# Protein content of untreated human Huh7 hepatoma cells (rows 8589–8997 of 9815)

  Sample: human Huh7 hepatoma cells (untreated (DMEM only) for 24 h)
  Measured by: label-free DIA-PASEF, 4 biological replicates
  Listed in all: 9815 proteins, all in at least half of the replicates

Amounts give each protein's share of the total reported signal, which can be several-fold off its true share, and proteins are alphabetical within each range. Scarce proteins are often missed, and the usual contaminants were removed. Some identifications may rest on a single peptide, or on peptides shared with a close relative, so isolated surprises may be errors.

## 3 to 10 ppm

| gene | protein |
| --- | --- |
| AADAC | Arylacetamide deacetylase |
| ABCB11 | Bile salt export pump |
| ABCC6 | ATP-binding cassette sub-family C member 6 |
| ABHD14A | Protein ABHD14A |
| ABHD17C | Alpha/beta hydrolase domain-containing protein 17C |
| ABITRAM | Protein Abitram |
| ACADL | Long-chain specific acyl-CoA dehydrogenase, mitochondrial |
| ACTMAP | Actin maturation protease |
| ADAM19 | Disintegrin and metalloproteinase domain-containing protein 19 |
| ADAM28 | Disintegrin and metalloproteinase domain-containing protein 28 |
| ADIPOR2 | Adiponectin receptor protein 2 |
| AGO3 | Protein argonaute-3 |
| AHDC1 | Transcription factor Gibbin |
| AIF1L | Allograft inflammatory factor 1-like |
| AIM2 | Interferon-inducible protein AIM2 |
| AKR1C2 | Aldo-keto reductase family 1 member C2 |
| ALMS1 | Centrosome-associated protein ALMS1 |
| ANGEL2 | Protein angel homolog 2 |
| ANKH | Mineralization regulator ANKH |
| ANKRA2 | Ankyrin repeat family A protein 2 |
| ANKRD16 | Ankyrin repeat domain-containing protein 16 |
| ANKRD26 | Ankyrin repeat domain-containing protein 26 |
| ANTXR1 | Anthrax toxin receptor 1 |
| APBB2 | Amyloid beta precursor protein binding family B member 2 |
| APOBEC3B | DNA dC->dU-editing enzyme APOBEC-3B |
| ARF3 | ADP-ribosylation factor 3 |
| ARHGAP24 | Rho GTPase-activating protein 24 |
| ARHGAP25 | Rho GTPase-activating protein 25 |
| ARSJ | Arylsulfatase J |
| ASB7 | Ankyrin repeat and SOCS box protein 7 |
| ATAT1 | Alpha-tubulin N-acetyltransferase 1 |
| ATXN7L3 | Ataxin-7-like protein 3 |
| BAZ2B | Bromodomain adjacent to zinc finger domain protein 2B |
| BBS2 | BBSome complex member BBS2 |
| BCL7A | B-cell CLL/lymphoma 7 protein family member A |
| BMPR1A | Bone morphogenetic protein receptor type-1A |
| BNIP3 | BCL2/adenovirus E1B 19 kDa protein-interacting protein 3 |
| C22orf31 | Uncharacterized protein C22orf31 |
| C2orf88 | Small membrane A-kinase anchor protein |
| C3orf33 | Protein C3orf33 |
| C7orf25 | UPF0415 protein C7orf25 |
| C8orf76 | Uncharacterized protein C8orf76 |
| CA3 | Carbonic anhydrase 3 |
| CACHD1 | VWFA and cache domain-containing protein 1 |
| CARD6 | Caspase recruitment domain-containing protein 6 |
| CBLL1 | E3 ubiquitin-protein ligase Hakai |
| CCDC138 | Coiled-coil domain-containing protein 138 |
| CCDC14 | Coiled-coil domain-containing protein 14 |
| CCDC91 | Coiled-coil domain-containing protein 91 |
| CCR1 | C-C chemokine receptor type 1 |
| CDH13 | Cadherin-13 |
| CDH9 | Cadherin-9 |
| CDK8 | Cyclin-dependent kinase 8 |
| CDKN1B | Cyclin-dependent kinase inhibitor 1B |
| CDKN1C | Cyclin-dependent kinase inhibitor 1C |
| CDKN2D | Cyclin-dependent kinase 4 inhibitor D |
| CELSR1 | Cadherin EGF LAG seven-pass G-type receptor 1 |
| CELSR2 | Cadherin EGF LAG seven-pass G-type receptor 2 |
| CENPO | Centromere protein O |
| CEP63 | Centrosomal protein of 63 kDa |
| CEP95 | Centrosomal protein of 95 kDa |
| CERS1 | Ceramide synthase 1 |
| CETN3 | Centrin-3 |
| CFI | Complement factor I |
| CFLAR | CASP8 and FADD-like apoptosis regulator |
| CGRRF1 | Cell growth regulator with RING finger domain protein 1 |
| CHD9 | Chromodomain-helicase-DNA-binding protein 9 |
| CLDN11 | Claudin-11 |
| CLUAP1 | Clusterin-associated protein 1 |
| CNST | Consortin |
| COA8 | Cytochrome c oxidase assembly factor 8 |
| COQ4 | Ubiquinone biosynthesis protein COQ4 homolog, mitochondrial |
| CPAP | Centrosomal P4.1-associated protein |
| CPN2 | Carboxypeptidase N subunit 2 |
| CPT1A | Carnitine O-palmitoyltransferase 1, liver isoform |
| CRLF1 | Cytokine receptor-like factor 1 |
| CRY2 | Cryptochrome-2 |
| CRYBG1 | Beta/gamma crystallin domain-containing protein 1 |
| CSNK1G2 | Casein kinase I isoform gamma-2 |
| CTDSP2 | Carboxy-terminal domain RNA polymerase II polypeptide A small phosphatase 2 |
| CTTNBP2 | Cortactin-binding protein 2 |
| CYP2J2 | Cytochrome P450 2J2 |
| CYP4F12 | Cytochrome P450 4F12 |
| DAB1 | Disabled homolog 1 |
| DEAF1 | Deformed epidermal autoregulatory factor 1 homolog |
| DEF8 | Differentially expressed in FDCP 8 homolog |
| DENND4B | DENN domain-containing protein 4B |
| DGAT2 | Diacylglycerol O-acyltransferase 2 |
| DHRSX | Polyprenol dehydrogenase |
| DNAJC12 | DnaJ homolog subfamily C member 12 |
| DPF3 | Zinc finger protein DPF3 |
| DPYD | Dihydropyrimidine dehydrogenase [NADP(+)] |
| DSTYK | Dual serine/threonine and tyrosine protein kinase |
| DTNB | Dystrobrevin beta |
| DTX3 | Probable E3 ubiquitin-protein ligase DTX3 |
| DUSP19 | Dual specificity protein phosphatase 19 |
| DUSP22 | Dual specificity protein phosphatase 22 |
| E2F4 | Transcription factor E2F4 |
| E2F8 | Transcription factor E2F8 |
| EFEMP1 | EGF-containing fibulin-like extracellular matrix protein 1 |
| EHBP1L1 | EH domain-binding protein 1-like protein 1 |
| EHD2 | EH domain-containing protein 2 |
| EID2 | EP300-interacting inhibitor of differentiation 2 |
| ELAPOR2 | Endosome/lysosome-associated apoptosis and autophagy regulator family member 2 |
| ELF4 | ETS-related transcription factor Elf-4 |
| ELMO1 | Engulfment and cell motility protein 1 |
| ENTPD7 | Ectonucleoside triphosphate diphosphohydrolase 7 |
| EURL | Protein EURL homolog |
| F13B | Coagulation factor XIII B chain |
| FAM131A | Protein FAM131A |
| FAM157A | Putative protein FAM157A |
| FAM219A | Protein FAM219A |
| FAM221A | Protein FAM221A |
| FAM222B | Protein FAM222B |
| FANCM | Fanconi anemia group M protein |
| FASTKD3 | FAST kinase domain-containing protein 3, mitochondrial |
| FBH1 | F-box DNA helicase 1 |
| FBXW5 | F-box/WD repeat-containing protein 5 |
| FGGY | FGGY carbohydrate kinase domain-containing protein |
| FHIT | Bis(5'-adenosyl)-triphosphatase |
| FMOD | Fibromodulin |
| FOSL2 | Fos-related antigen 2 |
| FRMD6 | FERM domain-containing protein 6 |
| FUT4 | Alpha-(1,3)-fucosyltransferase 4 |
| FYN | Tyrosine-protein kinase Fyn |
| FZD6 | Frizzled-6 |
| GAL | Galanin peptides |
| GAS2L1 | GAS2-like protein 1 |
| GDF15 | Growth/differentiation factor 15 |
| GGACT | Gamma-glutamylaminecyclotransferase |
| GGT5 | Glutathione hydrolase 5 proenzyme |
| GJC1 | Gap junction gamma-1 protein |
| GLB1L | Beta-galactosidase-1-like protein |
| GOLM1 | Golgi membrane protein 1 |
| GRK5 | G protein-coupled receptor kinase 5 |
| GTDC1 | tRNA-queuosine alpha-mannosyltransferase |
| HACE1 | E3 ubiquitin-protein ligase HACE1 |
| HCN4 | Potassium/sodium hyperpolarization-activated cyclic nucleotide-gated channel 4 |
| HIP1 | Huntingtin-interacting protein 1 |
| HLA-C | HLA class I histocompatibility antigen, C alpha chain |
| HOMEZ | Homeobox and leucine zipper protein Homez |
| HPD | 4-hydroxyphenylpyruvate dioxygenase |
| HPN | Serine protease hepsin |
| HSP90B2P | Putative endoplasmin-like protein |
| HTD2 | Hydroxyacyl-thioester dehydratase type 2, mitochondrial |
| HTRA3 | Serine protease HTRA3 |
| HYAL2 | Hyaluronidase-2 |
| HYCC2 | Hyccin 2 |
| ID2 | DNA-binding protein inhibitor ID-2 |
| IER2 | Immediate early response gene 2 protein |
| IFFO1 | Non-homologous end joining factor IFFO1 |
| IFIH1 | Interferon-induced helicase C domain-containing protein 1 |
| IFIT3 | Interferon-induced protein with tetratricopeptide repeats 3 |
| IFT46 | Intraflagellar transport protein 46 homolog |
| IFT57 | Intraflagellar transport protein 57 homolog |
| IL27RA | Interleukin-27 receptor subunit alpha |
| ILRUN | Protein ILRUN |
| IRF2 | Interferon regulatory factor 2 |
| ITGB1BP1 | Integrin beta-1-binding protein 1 |
| JADE1 | Protein Jade-1 |
| JMJD7 | Bifunctional peptidase and (3S)-lysyl hydroxylase JMJD7 |
| JOSD1 | Josephin-1 |
| KATNIP | Katanin-interacting protein |
| KBTBD8 | Kelch repeat and BTB domain-containing protein 8 |
| KCNH1 | Voltage-gated delayed rectifier potassium channel KCNH1 |
| KCTD6 | BTB/POZ domain-containing protein KCTD6 |
| KIAA0753 | Protein moonraker |
| KLC3 | Kinesin light chain 3 |
| KPNA5 | Importin subunit alpha-6 |
| KRCC1 | Lysine-rich coiled-coil protein 1 |
| KSR1 | Kinase suppressor of Ras 1 |
| LCORL | Ligand-dependent nuclear receptor corepressor-like protein |
| LEPROT | Leptin receptor gene-related protein |
| LEPROTL1 | Leptin receptor overlapping transcript-like 1 |
| LIX1L | LIX1-like protein |
| LOXL2 | Lysyl oxidase homolog 2 |
| LPAR1 | Lysophosphatidic acid receptor 1 |
| LRIG2 | Leucine-rich repeats and immunoglobulin-like domains protein 2 |
| LRP8 | Low-density lipoprotein receptor-related protein 8 |
| LRRC14 | Leucine-rich repeat-containing protein 14 |
| LYSET | Lysosomal enzyme trafficking factor |
| MAF | Transcription factor Maf |
| MAGEF1 | Melanoma-associated antigen F1 |
| MAP3K1 | Mitogen-activated protein kinase kinase kinase 1 |
| MAP3K6 | Mitogen-activated protein kinase kinase kinase 6 |
| MAPK6 | Mitogen-activated protein kinase 6 |
| MCF2L | Guanine nucleotide exchange factor DBS |
| MEGF8 | Multiple epidermal growth factor-like domains protein 8 |
| Mgu | Uroporphyrinogen-III synthase |
| MIDN | Midnolin |
| MINDY2 | Ubiquitin carboxyl-terminal hydrolase MINDY-2 |
| MKNK2 | MAP kinase-interacting serine/threonine-protein kinase 2 |
| MKRN3 | E3 ubiquitin-protein ligase makorin-3 |
| MSN | Moesin |
| MT-ND5 | NADH-ubiquinone oxidoreductase chain 5 |
| MTMR9 | Myotubularin-related protein 9 |
| MYO9A | Unconventional myosin-IXa |
| NACC2 | Nucleus accumbens-associated protein 2 |
| NAT9 | Alpha/beta-tubulin-N-acetyltransferase 9 |
| NIBAN1 | Protein Niban 1 |
| NPM2 | Nucleoplasmin-2 |
| NTN4 | Netrin-4 |
| OGFOD2 | 2-oxoglutarate and iron-dependent oxygenase domain-containing protein 2 |
| OLFM2 | Noelin-2 |
| OLFML3 | Olfactomedin-like protein 3 |
| OMA1 | Metalloendopeptidase OMA1, mitochondrial |
| PACC1 | Proton-activated chloride channel |
| PACS2 | Phosphofurin acidic cluster sorting protein 2 |
| PAQR3 | Progestin and adipoQ receptor family member 3 |
| PBX3 | Pre-B-cell leukemia transcription factor 3 |
| PCGF2 | Polycomb group RING finger protein 2 |
| PCGF5 | Polycomb group RING finger protein 5 |
| PCNX3 | Pecanex-like protein 3 |
| PCSK1N | ProSAAS |
| PCSK7 | Proprotein convertase subtilisin/kexin type 7 |
| PCYOX1L | Prenylcysteine oxidase 1-like |
| PDX1 | Pancreas/duodenum homeobox protein 1 |
| PDZRN3 | E3 ubiquitin-protein ligase PDZRN3 |
| PEX2 | Peroxisome biogenesis factor 2 |
| PGAM2 | Phosphoglycerate mutase 2 |
| PHF20 | PHD finger protein 20 |
| PHF20L1 | PHD finger protein 20-like protein 1 |
| PIGB | GPI alpha-1,2-mannosyltransferase 3 |
| PIGL | N-acetylglucosaminyl-phosphatidylinositol de-N-acetylase |
| PIGR | Polymeric immunoglobulin receptor |
| PLAU | Urokinase-type plasminogen activator |
| PLEKHB1 | Pleckstrin homology domain-containing family B member 1 |
| PLEKHH3 | Pleckstrin homology domain-containing family H member 3 |
| PLEKHM1 | Pleckstrin homology domain-containing family M member 1 |
| PLPP1 | Phospholipid phosphatase 1 |
| PNPLA3 | 1-acylglycerol-3-phosphate O-acyltransferase PNPLA3 |
| POGK | Pogo transposable element with KRAB domain |
| POLL | DNA polymerase lambda |
| PPARG | Peroxisome proliferator-activated receptor gamma |
| PPM1E | Protein phosphatase 1E |
| PPP1R16A | Protein phosphatase 1 regulatory subunit 16A |
| PPP1R3D | Protein phosphatase 1 regulatory subunit 3D |
| PPP2R3B | Serine/threonine-protein phosphatase 2A regulatory subunit B'' subunit beta |
| PPP3CC | Serine/threonine-protein phosphatase 2B catalytic subunit gamma isoform |
| PREX1 | Phosphatidylinositol 3,4,5-trisphosphate-dependent Rac exchanger 1 protein |
| PROC | Vitamin K-dependent protein C |
| PRSS55 | Serine protease 55 |
| PSEN2 | Presenilin-2 |
| PWWP3B | PWWP domain-containing DNA repair factor 3B |
| PXDC1 | PX domain-containing protein 1 |
| R3HDM2 | R3H domain-containing protein 2 |
| RAB11FIP2 | Rab11 family-interacting protein 2 |
| RASGRP2 | RAS guanyl-releasing protein 2 |
| RASSF8 | Ras association domain-containing protein 8 |
| RBBP8 | DNA endonuclease RBBP8 |
| RECK | Reversion-inducing cysteine-rich protein with Kazal motifs |
| RETREG2 | Reticulophagy regulator 2 |
| REV3L | DNA polymerase zeta catalytic subunit |
| RFWD3 | E3 ubiquitin-protein ligase RFWD3 |
| RFXAP | Regulatory factor X-associated protein |
| RGPD8 | RANBP2-like and GRIP domain-containing protein 8 |
| RHBDF2 | Inactive rhomboid protein 2 |
| RHOBTB3 | Rho-related BTB domain-containing protein 3 |
| RIN3 | Ras and Rab interactor 3 |
| RIPK4 | Receptor-interacting serine/threonine-protein kinase 4 |
| RIPOR2 | Rho family-interacting cell polarization regulator 2 |
| RNF26 | E3 ubiquitin-protein ligase RNF26 |
| ROR1 | Inactive tyrosine-protein kinase transmembrane receptor ROR1 |
| RPGR | X-linked retinitis pigmentosa GTPase regulator |
| RPS6KA2 | Ribosomal protein S6 kinase alpha-2 |
| RSRP1 | Arginine/serine-rich protein 1 |
| RTKN2 | Rhotekin-2 |
| RUNX1 | Runt-related transcription factor 1 |
| SBF2 | Myotubularin-related protein 13 |
| SBNO2 | Protein strawberry notch homolog 2 |
| SCAMP5 | Secretory carrier-associated membrane protein 5 |
| SCMH1 | Polycomb protein SCMH1 |
| SDHAF3 | Succinate dehydrogenase assembly factor 3, mitochondrial |
| SEPTIN5 | Septin-5 |
| SERPINA4 | Kallistatin |
| SERPINA6 | Corticosteroid-binding globulin |
| SETD1B | Histone-lysine N-methyltransferase SETD1B |
| SGSM3 | Small G protein signaling modulator 3 |
| SH3RF2 | E3 ubiquitin-protein ligase SH3RF2 |
| SIRPB1 | Signal-regulatory protein beta-1 |
| SIX5 | Homeobox protein SIX5 |
| SLC15A4 | Solute carrier family 15 member 4 |
| SLC16A9 | Monocarboxylate transporter 9 |
| SLC17A9 | Voltage-gated purine nucleotide uniporter SLC17A9 |
| SLC25A33 | Solute carrier family 25 member 33 |
| SLC26A2 | Sulfate transporter |
| SLC2A10 | Solute carrier family 2, facilitated glucose transporter member 10 |
| SLC2A2 | Solute carrier family 2, facilitated glucose transporter member 2 |
| SLC35E2B | Solute carrier family 35 member E2B |
| SLC44A3 | Choline transporter-like protein 3 |
| SLC44A5 | Choline transporter-like protein 5 |
| SLC9A8 | Sodium/hydrogen exchanger 8 |
| SLX4IP | Protein SLX4IP |
| SMIM1 | Small integral membrane protein 1 |
| SNRPB | Small nuclear ribonucleoprotein-associated proteins B and B' |
| SNX29 | Sorting nexin-29 |
| SOS2 | Son of sevenless homolog 2 |
| SOX13 | Transcription factor SOX-13 |
| SP1 | Transcription factor Sp1 |
| SP4 | Transcription factor Sp4 |
| SPA17 | Sperm surface protein Sp17 |
| SPATA33 | Spermatogenesis-associated protein 33 |
| SPESP1 | Sperm equatorial segment protein 1 |
| SPRED2 | Sprouty-related, EVH1 domain-containing protein 2 |
| SPRING1 | SREBP regulating gene protein |
| SPTSSB | Serine palmitoyltransferase small subunit B |
| SRD5A3 | Polyprenal reductase |
| SREBF1 | Sterol regulatory element-binding protein 1 |
| SRRD | SRR1-like protein |
| SRSF8 | Serine/arginine-rich splicing factor 8 |
| SSBP2 | Single-stranded DNA-binding protein 2 |
| STOML1 | Stomatin-like protein 1 |
| STON1 | Stonin-1 |
| STON2 | Stonin-2 |
| SUSD1 | Sushi domain-containing protein 1 |
| SYNGAP1 | Ras/Rap GTPase-activating protein SynGAP |
| SYT5 | Synaptotagmin-5 |
| TAF1 | Transcription initiation factor TFIID subunit 1 |
| TATDN3 | Deoxyribonuclease TATDN3 |
| TBC1D2 | TBC1 domain family member 2A |
| TBC1D31 | TBC1 domain family member 31 |
| TBC1D8 | TBC1 domain family member 8 |
| TCEAL4 | Transcription elongation factor A protein-like 4 |
| TCHP | Trichoplein keratin filament-binding protein |
| TCIM | Transcriptional and immune response regulator |
| TDRD3 | Tudor domain-containing protein 3 |
| TEP1 | Telomerase protein component 1 |
| TEX30 | Testis-expressed protein 30 |
| THAP4 | Peroxynitrite isomerase THAP4 |
| THEMIS2 | Protein THEMIS2 |
| TICAM1 | TIR domain-containing adapter molecule 1 |
| TLK2 | Serine/threonine-protein kinase tousled-like 2 |
| TM2D1 | TM2 domain-containing protein 1 |
| TM2D2 | TM2 domain-containing protein 2 |
| TMCO6 | Transmembrane and coiled-coil domain-containing protein 6 |
| TMED3 | Transmembrane emp24 domain-containing protein 3 |
| TMEM129 | E3 ubiquitin-protein ligase TM129 |
| TMEM134 | Transmembrane protein 134 |
| TMEM150A | Transmembrane protein 150A |
| TMEM176A | Transmembrane protein 176A |
| TMEM186 | Transmembrane protein 186 |
| TMEM41B | Transmembrane protein 41B |
| TMEM45A | Transmembrane protein 45A |
| TMEM53 | Transmembrane protein 53 |
| TNFAIP8L3 | Tumor necrosis factor alpha-induced protein 8-like protein 3 |
| TNNI2 | Troponin I, fast skeletal muscle |
| TOB1 | Protein Tob1 |
| TOB2 | Protein Tob2 |
| TOPORS | E3 ubiquitin-protein ligase Topors |
| TOX3 | TOX high mobility group box family member 3 |
| TRAK2 | Trafficking kinesin-binding protein 2 |
| TRIM2 | Tripartite motif-containing protein 2 |
| TRIM37 | E3 ubiquitin-protein ligase TRIM37 |
| TRIM38 | E3 ubiquitin-protein ligase TRIM38 |
| TRIM39 | E3 ubiquitin-protein ligase TRIM39 |
| TRIM47 | E3 ubiquitin-protein ligase TRIM47 |
| TSPYL2 | Testis-specific Y-encoded-like protein 2 |
| TSTD1 | Thiosulfate:glutathione sulfurtransferase |
| TTC12 | Tetratricopeptide repeat protein 12 |
| TTC14 | Tetratricopeptide repeat protein 14 |
| TTC7A | Tetratricopeptide repeat protein 7A |
| TUBD1 | Tubulin delta chain |
| TULP4 | Tubby-related protein 4 |
| TYMP | Thymidine phosphorylase |
| TYW1 | S-adenosyl-L-methionine-dependent tRNA 4-demethylwyosine synthase TYW1 |
| UBXN2A | UBX domain-containing protein 2A |
| UCP1 | Mitochondrial brown fat uncoupling protein 1 |
| UNC13D | Protein unc-13 homolog D |
| UNC5B | Netrin receptor UNC5B |
| UQCC4 | Ubiquinol-cytochrome c reductase complex assembly factor 4 |
| UQCC5 | Ubiquinol-cytochrome c reductase complex assembly factor 5 |
| UVRAG | UV radiation resistance-associated gene protein |
| VAMP4 | Vesicle-associated membrane protein 4 |
| VCF1 | Protein VCF1 |
| VEPH1 | Ventricular zone-expressed PH domain-containing protein homolog 1 |
| VGF | Neurosecretory protein VGF |
| VGLL4 | Transcription cofactor vestigial-like protein 4 |
| VPS13D | Intermembrane lipid transfer protein VPS13D |
| VSIG1 | V-set and immunoglobulin domain-containing protein 1 |
| WBP1L | WW domain binding protein 1-like |
| WDR19 | WD repeat-containing protein 19 |
| WDR20 | WD repeat-containing protein 20 |
| WDR72 | WD repeat-containing protein 72 |
| WDR76 | WD repeat-containing protein 76 |
| WHR1 | Winged helix repair factor 1 |
| YY1AP1 | YY1-associated protein 1 |
| ZBED4 | Zinc finger BED domain-containing protein 4 |
| ZBTB1 | Zinc finger and BTB domain-containing protein 1 |
| ZBTB34 | Zinc finger and BTB domain-containing protein 34 |
| ZDHHC12 | Palmitoyltransferase ZDHHC12 |
| ZDHHC9 | Palmitoyltransferase ZDHHC9 |
| ZFHX3 | Zinc finger homeobox protein 3 |
| ZFP62 | Zinc finger protein 62 homolog |
| ZFP91 | E3 ubiquitin-protein ligase ZFP91 |
| ZNF124 | Zinc finger protein 124 |
| ZNF195 | Zinc finger protein 195 |
| ZNF331 | Zinc finger protein 331 |
| ZNF35 | Zinc finger protein 35 |
| ZNF395 | Zinc finger protein 395 |
| ZNF45 | Zinc finger protein 45 |
| ZNF595 | Zinc finger protein 595 |
| ZNF608 | Zinc finger protein 608 |
| ZNF618 | Zinc finger protein 618 |
| ZNF71 | Endothelial zinc finger protein induced by tumor necrosis factor alpha |
| ZNF805 | Zinc finger protein 805 |
| ZNF813 | Zinc finger protein 813 |
| ZNF852 | Zinc finger protein 852 |
| ZSCAN22 | Zinc finger and SCAN domain-containing protein 22 |
| ZSCAN26 | Zinc finger and SCAN domain-containing protein 26 |